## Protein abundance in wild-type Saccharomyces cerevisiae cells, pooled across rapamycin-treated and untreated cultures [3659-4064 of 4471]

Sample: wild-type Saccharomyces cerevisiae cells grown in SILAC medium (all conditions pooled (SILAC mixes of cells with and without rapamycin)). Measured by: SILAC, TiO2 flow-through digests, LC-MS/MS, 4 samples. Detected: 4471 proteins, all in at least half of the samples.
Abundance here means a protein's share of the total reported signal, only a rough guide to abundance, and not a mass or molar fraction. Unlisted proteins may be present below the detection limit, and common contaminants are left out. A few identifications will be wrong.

Gene name	Name	Abundance (ppm)	Seen in
IWR1	RNA polymerase II nuclear localization protein IWR1	3.2	4/4
ROX1	Repressor ROX1	3.2	4/4
NAT2	Putative N-terminal acetyltransferase 2	3.2	3/4
YLR001C	FAS1 domain-containing protein YLR001C	3.2	4/4
RAD52	DNA repair and recombination protein RAD52	3.2	4/4
OCA4	Protein OCA4	3.2	4/4
NUP42	Nucleoporin NUP42	3.2	4/4
CCL1	Cyclin CCL1	3.2	4/4
DAL2	Allantoicase	3.2	4/4
YNL193W	Uncharacterized protein YNL193W	3.2	3/4
PEX7	Peroxisomal targeting signal 2 receptor	3.1	3/4
YNR048W	Phospholipid-transporting ATPase accessory subunit CRF1	3.1	2/4
SAS3	Histone acetyltransferase SAS3	3.1	3/4
GDS1	Protein GDS1	3.1	3/4
CHZ1	Histone H2A.Z-specific chaperone CHZ1	3.1	2/4
TPO2	Polyamine transporter 2	3.1	4/4
GZF3	Protein GZF3	3.1	4/4
CBS2	Cytochrome B translational activator CBS2	3.1	4/4
SMP1	Transcription factor SMP1	3.1	4/4
VHC1	Vacuolar cation-chloride cotransporter 1	3.1	4/4
BLI1	Biogenesis of lysosome-related organelles complex 1 subunit BLI1	3.1	4/4
ECM10	Heat shock protein SSC3, mitochondrial	3.1	4/4
BER1	SRR1-like protein BER1	3.1	3/4
DSF2	Protein DSF2	3.1	4/4
GIP4	GLC7-interacting protein 4	3.1	4/4
ISA1	Iron-sulfur assembly protein 1	3.1	3/4
MIL1	Probable lipase MIL1	3	4/4
SPT20	SAGA complex subunit SPT20	3	4/4
ARG2	Amino-acid acetyltransferase, mitochondrial	3	3/4
GPI15	Phosphatidylinositol N-acetylglucosaminyltransferase subunit GPI15	3	3/4
KNS1	Dual specificity protein kinase KNS1	3	2/4
YLR278C	Uncharacterized transcriptional regulatory protein YLR278C	3	4/4
SPC105	Outer kinetochore KNL1 complex subunit SPC105	3	4/4
SLY41	Uncharacterized transporter SLY41	3	3/4
NIT2	Deaminated glutathione amidase	3	4/4
ILM1	Protein ILM1	3	4/4
CIT3	Citrate synthase 3, mitochondrial	3	3/4
MTC2	Maintenance of telomere capping protein 2	3	4/4
HIR3	Histone transcription regulator 3	3	3/4
SCC4	MAU2 chromatid cohesion factor homolog	3	3/4
APP1	Phosphatidate phosphatase APP1	3	3/4
CDC50	Phospholipid-transporting ATPase accessory subunit CDC50	3	4/4
CDC40	Pre-mRNA-processing factor 17	3	4/4
EMI1	Early meiotic induction protein 1	3	4/4
SDP1	Dual-specificity protein phosphatase SDP1	3	2/4
YGR126W	Uncharacterized protein YGR126W	3	3/4
OPY1	Pleckstrin homology domain protein OPY1	2.9	3/4
VPS60	Vacuolar protein-sorting-associated protein 60	2.9	4/4
CYC2	Cytochrome c mitochondrial import factor CYC2	2.9	4/4
ARK1	Actin-regulating kinase 1	2.9	4/4
MTG1	Mitochondrial GTPase 1	2.9	3/4
DSC2	DSC E3 ubiquitin ligase complex subunit 2	2.9	3/4
SPO7	Sporulation-specific protein SPO7	2.9	4/4
ARG82	Inositol polyphosphate multikinase	2.9	3/4
PUS6	tRNA pseudouridine(31) synthase	2.9	3/4
CIN1	Chromosome instability protein 1	2.9	3/4
YDR381C-A	Uncharacterized mitochondrial outer membrane protein YDR381C-A	2.9	3/4
PUT3	Proline utilization trans-activator	2.9	3/4
RAD18	Postreplication repair E3 ubiquitin-protein ligase RAD18	2.9	2/4
LIP1	Ceramide synthase subunit LIP1	2.9	3/4
IES5	Ino eighty subunit 5	2.8	2/4
FMP30	N-acyl-phosphatidylethanolamine-hydrolyzing phospholipase D, mitochondrial	2.8	3/4
OCA6	Putative tyrosine-protein phosphatase OCA6	2.8	4/4
SIR2	NAD-dependent histone deacetylase SIR2	2.8	4/4
CWC27	Peptidyl-prolyl isomerase CWC27	2.8	4/4
PRP45	Pre-mRNA-processing protein 45	2.8	3/4
NPR3	Nitrogen permease regulator 3	2.8	3/4
GPC1	Glycerophosphocholine acyltransferase 1	2.8	3/4
EAF7	Chromatin modification-related protein EAF7	2.8	4/4
PHM7	Phosphate metabolism protein 7	2.8	2/4
STN1	Protein STN1	2.8	3/4
PAC11	WD repeat-containing protein PAC11	2.8	3/4
YCR061W	Uncharacterized membrane protein YCR061W	2.8	2/4
YCR023C	Major facilitator superfamily domain-containing protein YCR023C	2.8	4/4
MDM1	Structural protein MDM1	2.8	3/4
PGA1	GPI mannosyltransferase 2 subunit PGA1	2.8	2/4
DIA1	Protein DIA1	2.7	3/4
POA1	ADP-ribose 1''-phosphate phosphatase	2.7	4/4
CWC24	Pre-mRNA-splicing factor CWC24	2.7	3/4
MDM10	Mitochondrial distribution and morphology protein 10	2.7	2/4
SLN1	Osmosensing histidine protein kinase SLN1	2.7	4/4
YOR022C	Probable phospholipase YOR022C, mitochondrial	2.7	3/4
EGT2	Protein EGT2	2.7	4/4
TRM7	tRNA (cytidine(32)/guanosine(34)-2'-O)-methyltransferase	2.7	4/4
PEX31	Peroxisomal membrane protein PEX31	2.7	4/4
PSF2	DNA replication complex GINS protein PSF2	2.7	4/4
MSH3	DNA mismatch repair protein MSH3	2.7	4/4
COX1	Cytochrome c oxidase subunit 1	2.7	4/4
YDR286C	Glutaredoxin-like protein YDR286C	2.7	4/4
MSB3	GTPase-activating protein GYP3	2.7	3/4
DSE1	Protein DSE1	2.7	2/4
ENV7	Serine/threonine-protein kinase ENV7	2.7	2/4
PUT4	Proline-specific permease	2.7	3/4
YHC1	U1 small nuclear ribonucleoprotein C	2.7	3/4
MRX1	MIOREX complex component 1	2.7	4/4
LDO16	Lipid droplet organization protein LDO16	2.7	2/4
MGL2	Monoacylglycerol lipase	2.6	4/4
OGG1	N-glycosylase/DNA lyase	2.6	2/4
TOA1	Transcription initiation factor IIA large subunit	2.6	4/4
VPS8	Vacuolar protein sorting-associated protein 8	2.6	4/4
SNU23	23 kDa U4/U6.U5 small nuclear ribonucleoprotein component	2.6	4/4
SWS2	Small ribosomal subunit protein uS13m	2.6	4/4
VPS36	Vacuolar protein-sorting-associated protein 36	2.6	3/4
HAP2	Transcriptional activator HAP2	2.6	3/4
GRC3	Polynucleotide 5'-hydroxyl-kinase GRC3	2.6	2/4
SNT2	E3 ubiquitin-protein ligase SNT2	2.6	3/4
TBS1	Uncharacterized transcriptional regulatory protein TBS1	2.6	2/4
ADK2	GTP:AMP phosphotransferase, mitochondrial	2.6	3/4
MED1	Mediator of RNA polymerase II transcription subunit 1	2.6	4/4
SLI15	Inner centromere protein SLI15	2.6	3/4
SAC7	GTPase-activating protein SAC7	2.6	4/4
MBA1	Inner membrane mitoribosome receptor MBA1, mitochondrial	2.6	4/4
YIL161W	Uncharacterized protein YIL161W	2.6	2/4
FAR11	Factor arrest protein 11	2.6	4/4
LSM8	LSM2-LSM8 complex subunit LSM8	2.6	3/4
YPR084W	Uncharacterized protein YPR084W	2.6	4/4
CDC4	Cell division control protein 4	2.6	4/4
DBR1	Lariat debranching enzyme	2.5	3/4
TMN3	Transmembrane 9 superfamily member 3	2.5	4/4
NRG1	Transcriptional regulator NRG1	2.5	2/4
RGT1	Glucose transport transcription regulator RGT1	2.5	4/4
SEC20	Protein transport protein SEC20	2.5	2/4
IFH1	Protein IFH1	2.5	3/4
SWD3	COMPASS component SWD3	2.5	2/4
CLN2	G1/S-specific cyclin CLN2	2.5	3/4
YDR262W	FAS1 domain-containing protein YDR262W	2.5	4/4
CIP1	Cyclin-dependent kinase inhibitor CIP1	2.5	4/4
RIT1	tRNA A64-2'-O-ribosylphosphate transferase	2.5	4/4
ARP1	Centractin	2.5	3/4
YEA6	Mitochondrial nicotinamide adenine dinucleotide transporter 2	2.5	3/4
PEF1	Peflin	2.5	3/4
BDF2	Bromodomain-containing factor 2	2.5	3/4
FYV10	GID complex subunit 9	2.5	2/4
AIM22	Putative lipoate-protein ligase A	2.5	3/4
IRC6	Increased recombination centers protein 6	2.5	3/4
ENV11	Late endosome and vacuole interface protein 11	2.5	4/4
ICT1	1-acylglycerol-3-phosphate O-acyltransferase ICT1	2.5	4/4
YEH1	Sterol esterase 1	2.5	3/4
PUN1	Protein PUN1	2.4	2/4
ESL2	EST/SMG-like protein 2	2.4	4/4
NMD4	Nonsense-mediated decay protein 4	2.4	3/4
CWC25	Pre-mRNA-splicing factor CWC25	2.4	3/4
SRB5	Mediator of RNA polymerase II transcription subunit 18	2.4	3/4
MUD2	Splicing factor MUD2	2.4	3/4
CTF19	Inner kinetochore subunit CTF19	2.4	2/4
MNL1	ER degradation-enhancing alpha-mannosidase-like protein 1	2.4	3/4
ANR2	Uncharacterized protein ANR2	2.4	4/4
PRM8	Pheromone-regulated membrane protein 8	2.4	2/4
SLD5	DNA replication complex GINS protein SLD5	2.4	3/4
PET122	Protein PET122, mitochondrial	2.4	4/4
YEL025C	Uncharacterized protein YEL025C	2.4	3/4
FPS1	Glycerol uptake/efflux facilitator protein	2.4	3/4
CHK1	Serine/threonine-protein kinase CHK1	2.4	4/4
MTC4	Maintenance of telomere capping protein 4	2.4	4/4
RAD9	DNA repair protein RAD9	2.4	3/4
YGR283C	Putative methyltransferase YGR283C	2.4	3/4
KEX2	Kexin	2.4	3/4
SCM4	Protein SCM4	2.4	4/4
PML39	Pre-mRNA leakage protein 39	2.4	4/4
TDA11	Topoisomerase I damage affected protein 11	2.4	4/4
GPI10	GPI mannosyltransferase 3	2.4	4/4
YMR114C	Abasic site processing protein YMR114C	2.3	3/4
VBA1	Vacuolar basic amino acid transporter 1	2.3	3/4
ZRT2	Zinc-regulated transporter 2	2.3	2/4
LAM1	Membrane-anchored lipid-binding protein LAM1	2.3	4/4
RRD1	Serine/threonine-protein phosphatase 2A activator 1	2.3	2/4
UPS1	Protein UPS1, mitochondrial	2.3	4/4
MON1	Vacuolar fusion protein MON1	2.3	3/4
IFM1	Translation initiation factor IF-2, mitochondrial	2.3	2/4
YIL077C	PUP1 protein homolog	2.3	3/4
YBR241C	Probable metabolite transport protein YBR241C	2.3	4/4
SEN34	tRNA-splicing endonuclease subunit SEN34	2.3	4/4
SAP30	Transcriptional regulatory protein SAP30	2.3	2/4
TPP1	Polynucleotide 3'-phosphatase	2.3	4/4
IBD2	Protein IBD2	2.3	4/4
SFK1	Protein SFK1	2.3	4/4
YAP3	AP-1-like transcription factor YAP3	2.3	2/4
TMC1	AN1-type zinc finger protein TMC1	2.3	3/4
FAR3	Factor arrest protein 3	2.3	4/4
ESL1	EST/SMG-like protein 1	2.3	4/4
MVB12	Multivesicular body sorting factor 12	2.2	3/4
YBR062C	Uncharacterized RING finger protein YBR062C	2.2	3/4
SEI1	Seipin	2.2	3/4
RNR3	Ribonucleoside-diphosphate reductase large chain 2	2.2	3/4
TOD6	Transcriptional regulatory protein TOD6	2.2	3/4
RDS2	Regulator of drug sensitivity 2	2.2	2/4
GFD1	mRNA transport factor GFD1	2.2	4/4
SPP382	Pre-mRNA-splicing factor SPP382	2.2	2/4
PTR3	SPS-sensor component PTR3	2.2	2/4
MRPS12	Small ribosomal subunit protein uS12m	2.2	4/4
AMN1	Antagonist of mitotic exit network protein 1	2.2	2/4
SRX1	Sulfiredoxin	2.2	4/4
DSN1	Kinetochore-associated protein DSN1	2.2	4/4
DON1	Donuts protein 1	2.2	2/4
RTP1	RNA polymerase II assembly factor RTP1	2.2	4/4
NKP2	Inner kinetochore subunit NKP2	2.2	3/4
ERR3/ERR2/ERR1	Enolase-related protein 3	2.2	2/4
LMO1	ELMO family protein LMO1	2.2	3/4
IRE1	Serine/threonine-protein kinase/endoribonuclease IRE1	2.2	4/4
MRL1	Mannose 6-phosphate receptor-like protein 1	2.2	2/4
YAT2	Carnitine O-acetyltransferase YAT2	2.2	4/4
PRP38	Pre-mRNA-splicing factor 38	2.2	2/4
RAD17	DNA damage checkpoint control protein RAD17	2.2	3/4
VHR2	Transcription factor VHR2	2.2	3/4
MCM16	Inner kinetochore subunit MCM16	2.1	4/4
STB6	Protein STB6	2.1	3/4
CDC7	Cell division control protein 7	2.1	4/4
EAF5	Chromatin modification-related protein EAF5	2.1	4/4
MRE11	Double-strand break repair protein MRE11	2.1	3/4
PHM8	Phosphate metabolism protein 8	2.1	4/4
SYT1	Arf guanine nucleotide exchange factor SYT1	2.1	4/4
MET2	Homoserine O-acetyltransferase	2.1	3/4
ASP3-1/ASP3-4/ASP3-3/…	L-asparaginase 2-1	2.1	2/4
SRB6	Mediator of RNA polymerase II transcription subunit 22	2.1	4/4
COQ10	Coenzyme Q-binding protein COQ10, mitochondrial	2.1	2/4
TTI2	TEL2-interacting protein 2	2.1	4/4
DSS1	Exoribonuclease II, mitochondrial	2.1	3/4
CLB5	S-phase entry cyclin-5	2.1	2/4
NTG2	Endonuclease III homolog 2	2.1	3/4
IST3	U2 snRNP component IST3	2.1	2/4
YMR262W	Uncharacterized deoxyribonuclease YMR262W	2.1	4/4
MRS4	Mitochondrial RNA-splicing protein MRS4	2.1	3/4
RFT1	Man(5)GlcNAc(2)-PP-dolichol translocation protein RFT1	2.1	3/4
INN1	Ingression protein 1	2.1	3/4
GLG2	Glycogenin-2	2.1	3/4
SYC1	Protein SYC1	2.1	2/4
YOR385W	Uncharacterized protein YOR385W	2.1	2/4
GTF1	Glutamyl-tRNA(Gln) amidotransferase subunit F, mitochondrial	2.1	3/4
RCH1	Solute carrier RCH1	2.1	3/4
LCD1	DNA damage checkpoint protein LCD1	2.1	4/4
MST28/MST27	Multicopy suppressor of SEC21 protein 28	2	4/4
SSH4	Protein SSH4	2	2/4
ITR2	Myo-inositol transporter 2	2	2/4
BET2	Geranylgeranyl transferase type-2 subunit beta	2	2/4
HPC2	Histone promoter control protein 2	2	3/4
SOV1	Protein SOV1, mitochondrial	2	4/4
IRC15	Increased recombination centers protein 15	2	2/4
CSA1	CDC5 pindle pole body anchor protein 1	2	2/4
YBR255C-A	Uncharacterized protein YBR255C-A	2	2/4
PCL8	PHO85 cyclin-8	2	2/4
FIR1	Factor interacting with REF2	2	3/4
HAP1	Heme-responsive zinc finger transcription factor HAP1	2	4/4
ATG13	Autophagy-related protein 13	2	2/4
ASK1	DASH complex subunit ASK1	2	2/4
PRP31	Pre-mRNA-processing factor 31	2	4/4
OPT2	Oligopeptide transporter 2	2	3/4
DAT1	Oligo(A)/oligo(T)-binding protein	2	3/4
SET1	Histone-lysine N-methyltransferase, H3 lysine-4 specific	2	3/4
LIP2	Octanoyltransferase, mitochondrial	2	3/4
FDO1	Protein FDO1	2	3/4
KTR5	Probable mannosyltransferase KTR5	2	3/4
PPE1	Protein phosphatase methylesterase 1	2	2/4
AQR1	Probable transporter AQR1	2	4/4
FAR10	Factor arrest protein 10	2	2/4
MSS11	Transcription activator MSS11	2	3/4
FYV7	rRNA-processing protein FYV7	1.9	4/4
GLD1	Golgi/endosome-localized DSC protein 1	1.9	2/4
SMF2	Manganese transporter SMF2	1.9	2/4
SIT1	Siderophore iron transporter 1	1.9	3/4
ORM1	Protein ORM1	1.9	2/4
FMP16	Protein FMP16, mitochondrial	1.9	3/4
RPI1	Negative RAS protein regulator protein	1.9	2/4
SMD1	Small nuclear ribonucleoprotein Sm D1	1.9	4/4
YKU80	ATP-dependent DNA helicase II subunit 2	1.9	4/4
MNT2	Alpha-1,3-mannosyltransferase MNT2	1.9	3/4
GIC2	GTPase-interacting component 2	1.9	2/4
PRM5	Pheromone-regulated membrane protein 5	1.9	3/4
LEU3	Regulatory protein LEU3	1.9	2/4
ERD2	ER lumen protein-retaining receptor	1.9	4/4
THP1	Nuclear mRNA export protein THP1	1.9	4/4
MIM2	Mitochondrial import protein 2	1.9	4/4
PGS1	CDP-diacylglycerol--glycerol-3-phosphate 3-phosphatidyltransferase	1.9	3/4
DAD1	DASH complex subunit DAD1	1.9	2/4
SPC98	Spindle pole body component SPC98	1.9	3/4
YBR230W-A	Uncharacterized protein YBR230W-A	1.9	3/4
RGI1	Respiratory growth induced protein 1	1.9	4/4
ADF1	Antisense of depressing factor protein 1	1.9	2/4
MDM12	Mitochondrial distribution and morphology protein 12	1.9	2/4
RPS9A	Small ribosomal subunit protein uS4A	1.8	2/4
MAD3	Spindle assembly checkpoint component MAD3	1.8	3/4
PAI3	Protease A inhibitor 3	1.8	4/4
CAD1	AP-1-like transcription factor YAP2	1.8	2/4
VFA1	VPS4-associated protein 1	1.8	2/4
VAC17	vacuole-related protein 17	1.8	4/4
CCW14	Covalently-linked cell wall protein 14	1.8	2/4
RMI1	RecQ-mediated genome instability protein 1	1.8	2/4
PEP7	Vacuolar segregation protein PEP7	1.8	3/4
ANB1	Eukaryotic translation initiation factor 5A-2	1.8	4/4
SNA3	Protein SNA3	1.8	4/4
AEP2	ATPase expression protein 2, mitochondrial	1.8	4/4
FUI1	Uridine permease	1.8	2/4
AFI1	ARF3-interacting protein 1	1.8	3/4
SYM1	Protein SYM1	1.8	2/4
HOF1	Cytokinesis protein 2	1.8	3/4
BI4	Intron-encoded RNA maturase bI4	1.8	2/4
YLR146W-A	Coiled-coil domain-containing protein YLR146W-A	1.7	4/4
AVT6	Vacuolar amino acid transporter 6	1.7	3/4
ISY1	Pre-mRNA-splicing factor ISY1	1.7	3/4
RMR1	Reduced meiotic recombination protein 1	1.7	4/4
WSC2	Cell wall integrity and stress response component 2	1.7	2/4
YPS7	Aspartic proteinase yapsin-7	1.7	3/4
COA4	Cytochrome oxidase assembly factor 4	1.7	3/4
TRS20	Trafficking protein particle complex subunit 20	1.7	2/4
MET31	Transcriptional regulator MET31	1.7	4/4
PUT1	Proline dehydrogenase, mitochondrial	1.7	3/4
RAD14	DNA repair protein RAD14	1.7	2/4
ELC1	Elongin-C	1.7	3/4
VTH2/VTH1	VPS10 homolog 2	1.7	4/4
SKS1	Serine/threonine-protein kinase SKS1	1.7	3/4
RAD16	DNA repair protein RAD16	1.7	3/4
DBF4	DDK kinase regulatory subunit DBF4	1.7	4/4
DAL5	Allantoate permease	1.7	3/4
ESBP6	Uncharacterized transporter ESBP6	1.7	2/4
IDS2	IME2-dependent-signaling protein	1.7	4/4
YPR003C	Putative sulfate transporter YPR003C	1.7	3/4
PIN2	[PSI+] induction protein 2	1.7	3/4
CSG2	Mannosyl phosphorylinositol ceramide synthase regulatory protein CSG2	1.7	3/4
EMC3	ER membrane protein complex subunit 3	1.7	3/4
RAD54	DNA repair and recombination protein RAD54	1.6	4/4
CHL1	ATP-dependent DNA helicase CHL1	1.6	2/4
ATG34	Autophagy-related protein 34	1.6	3/4
YDR444W	Putative lipase YDR444W	1.6	4/4
ALG8	Dolichyl pyrophosphate Glc1Man9GlcNAc2 alpha-1,3-glucosyltransferase	1.6	3/4
VLD1	Vacuole localized DSC protein 1	1.6	2/4
KRE28	Outer kinetochore KNL1 complex subunit KRE28	1.6	3/4
HER2	Glutamyl-tRNA(Gln) amidotransferase subunit A, mitochondrial	1.6	4/4
KIP1	Kinesin-like protein KIP1	1.6	2/4
MRX3	MIOREX complex component 3	1.6	2/4
ODC1	Mitochondrial 2-oxodicarboxylate carrier 1	1.6	3/4
MUB1	MYND-type zinc finger protein MUB1	1.6	3/4
RMP1	Ribonuclease MRP protein subunit RMP1	1.6	4/4
CPP1	Lipid-anchored plasma membrane protein CPP1	1.6	4/4
NTO1	NuA3 HAT complex component NTO1	1.6	3/4
COS8	Protein COS8	1.6	2/4
DIF1	Damage-regulated import facilitator 1	1.6	2/4
MET1	Uroporphyrinogen-III C-methyltransferase	1.6	4/4
PRP42	U1 small nuclear ribonucleoprotein component PRP42	1.6	4/4
NCE103	Carbonic anhydrase	1.6	3/4
BSD2	Metal homeostatis protein BSD2	1.6	2/4
PRP24	U4/U6 snRNA-associated-splicing factor PRP24	1.6	3/4
ZRG17	Protein ZRG17	1.6	4/4
YDR222W	SVF1-like protein YDR222W	1.6	4/4
AVO1	Target of rapamycin complex 2 subunit AVO1	1.5	2/4
COA6	Cytochrome c oxidase assembly factor 6	1.5	2/4
SNP1	U1 small nuclear ribonucleoprotein 70 kDa homolog	1.5	3/4
BOP2	Protein BOP2	1.5	2/4
MRF1	Peptide chain release factor 1, mitochondrial	1.5	3/4
LYS14	Lysine biosynthesis regulatory protein LYS14	1.5	3/4
ENV10	SRP-independent targeting protein 2	1.5	2/4
FUN26	Nucleoside transporter FUN26	1.5	2/4
RRN9	RNA polymerase I-specific transcription initiation factor RRN9	1.5	4/4
MSC2	Probable zinc transporter MSC2	1.5	2/4
YJR098C	Uncharacterized protein YJR098C	1.5	4/4
PZF1	Transcription factor IIIA	1.5	3/4
FMP45	SUR7 family protein FMP45	1.5	2/4
OCA2	Tyrosine-protein phosphatase-like protein OCA2	1.5	3/4
AIM39	Altered inheritance of mitochondria protein 39, mitochondrial	1.5	4/4
YJR085C	TMEM14 protein homolog YJR085C	1.5	2/4
TRS23	Trafficking protein particle complex subunit 23	1.5	3/4
YMR160W	Uncharacterized protein YMR160W	1.5	4/4
MEF2	Ribosome-releasing factor 2, mitochondrial	1.5	3/4
SNU66	66 kDa U4/U6.U5 small nuclear ribonucleoprotein component	1.5	4/4
PAD1	Flavin prenyltransferase PAD1, mitochondrial	1.5	3/4
TFB5	General transcription and DNA repair factor IIH subunit TFB5	1.5	4/4
TRE1	Uncharacterized protein TRE1	1.5	3/4
ATG23	Autophagy-related protein 23	1.5	2/4
PIG2	GSY2-interacting protein PIG2	1.5	3/4
LTO1	Protein LTO1	1.5	2/4
MTG2	GTPase MTG2, mitochondrial	1.5	2/4
SKM1	Serine/threonine-protein kinase SKM1	1.5	2/4
AIM32	Altered inheritance of mitochondria protein 32	1.4	2/4
TNA1	High-affinity nicotinic acid transporter	1.4	2/4
IPL1	Aurora kinase	1.4	2/4
HLR1	Protein HLR1	1.4	2/4
SBE2	Protein SBE2	1.4	3/4
YEL1	Guanine-nucleotide exchange factor YEL1	1.4	4/4
AVT4	Vacuolar amino acid transporter 4	1.4	3/4
IRC25	Proteasome chaperone 3	1.4	3/4
TGL2	Triacylglycerol lipase 2	1.4	3/4
BUB2	Mitotic check point protein BUB2	1.4	2/4
AFT1	Iron-regulated transcriptional activator AFT1	1.4	3/4
YJR107C-A	Uncharacterized protein YJR107C-A	1.4	2/4
PEX4	Ubiquitin-conjugating enzyme E2-21 kDa	1.4	2/4
ORC2	Origin recognition complex subunit 2	1.4	3/4
CCM1	Mitochondrial 15S rRNA processing factor CCM1	1.4	2/4
PEX29	Peroxisomal membrane protein PEX29	1.4	2/4
FRT1	Protein HPH1	1.4	3/4
ATG5	Autophagy protein 5	1.4	2/4
SWC3	SWR1-complex protein 3	1.4	2/4
YNL165W	Uncharacterized protein YNL165W	1.4	2/4
IPT1	Inositolphosphotransferase 1	1.4	2/4
HTD2	Hydroxyacyl-thioester dehydratase type 2, mitochondrial	1.4	2/4
SWT1	Transcriptional protein SWT1	1.4	3/4
CTF3	Inner kinetochore subunit CTF3	1.3	3/4
NTH2	Probable trehalase	1.3	3/4
BUD9	Bud site selection protein 9	1.3	2/4
CCZ1	Vacuolar fusion protein CCZ1	1.3	2/4
FMO1	Thiol-specific monooxygenase	1.3	3/4
MDM30	Mitochondrial distribution and morphology protein 30	1.3	3/4
COX19	Cytochrome c oxidase assembly protein COX19	1.3	2/4
TDA7	Topoisomerase I damage affected protein 7	1.3	2/4
URC2	Uracil catabolism protein 2	1.3	4/4
TEM1	Protein TEM1	1.3	2/4
YSF3	RDS3 complex subunit 10	1.3	2/4
CLB2	G2/mitotic-specific cyclin-2	1.3	2/4
CUP2	Transcriptional activator protein CUP2	1.3	2/4